**RNF19B – E3 ubiquitin-protein ligase RNF19B, Homo sapiens**

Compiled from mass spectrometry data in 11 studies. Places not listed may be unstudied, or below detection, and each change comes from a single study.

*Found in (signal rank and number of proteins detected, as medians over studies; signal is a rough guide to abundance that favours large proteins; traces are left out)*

  trophectoderm-like cells	#4500 of 8600 (1 study)
  COR-L24 cells	#5800 of 8500 (1 study)
  LS180 cells	#7000 of 11000 (1 study)

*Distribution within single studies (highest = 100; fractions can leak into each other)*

  BT-549 cells 100, HCC1954 cells 34, HCC1569 cells 34, HCC1937 cells 33, down to LCC2 cells 26
  SUM149PT cells 100, CAL-51 cells 44, HCC38 cells 42, BT-20 cells 41, down to HCC1419 cells 33

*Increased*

  human HEK293T cells | MG132 vs DMSO in complete medium | quantified only in MG132 complete (n=4)
  human HT-1080 fibrosarcoma cells | elesclomol with CuCl2 vs vehicle (DMSO) | 1.5-fold (n=3)
  human HT-1080 fibrosarcoma cells | RSL3 vs vehicle (DMSO) | 2.3-fold (n=3)
  human Huh7 hepatoma cells | 10 mM FAC vs untreated | 1.6-fold (n=4)
  human Huh7 hepatoma cells | 10 mM FAC with copper vs untreated | 1.7-fold (n=4)
  human NCI-H1944 lung adenocarcinoma cells | IFN-γ (24 h) vs no IFN-γ, both with PTP4A1 siRNA | 1.7-fold (n=3)
  human NCI-H1944 lung adenocarcinoma cells | IFN-γ (48 h) vs no IFN-γ, both with PTP4A1 siRNA | 1.7-fold (n=3)
  human SU-DHL-6 diffuse large B cell lymphoma cells | DOT1L inhibitor plus EZH2 inhibitor vs DMSO | 1.7-fold (n=4)

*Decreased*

  human PaTu-8902 pancreatic cancer cells | 5 uM brequinar (7 days) vs DMSO | 2.5-fold (n=3)

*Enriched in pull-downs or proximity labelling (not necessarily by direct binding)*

  streptavidin pull-downs of biotinylated AviTag-ubiquitin from human HEK293T cells co-expressing HA-BirA fusions | BirA-TRIM2 wild type vs BirA alone, no proteasome inhibitor | 2-fold (n=2)